## Rattus norvegicus Ptpn7, Tyrosine-protein phosphatase non-receptor type 7

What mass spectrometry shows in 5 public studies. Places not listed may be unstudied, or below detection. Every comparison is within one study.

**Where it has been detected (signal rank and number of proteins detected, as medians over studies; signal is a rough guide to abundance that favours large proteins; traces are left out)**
NR8383 macrophages | rank 750 of 1300 (1 study)
NR8383 cells | rank 1500 of 3700 (2 studies, 740 to 2300)
thymus | rank 1600 of 3800 (1 study)

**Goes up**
lung tissue of rats | 3 h after oleic acid vs before treatment | 1.7-fold (n=3)
lung tissue of rats | 6 h after oleic acid vs before treatment | 1.8-fold (n=3)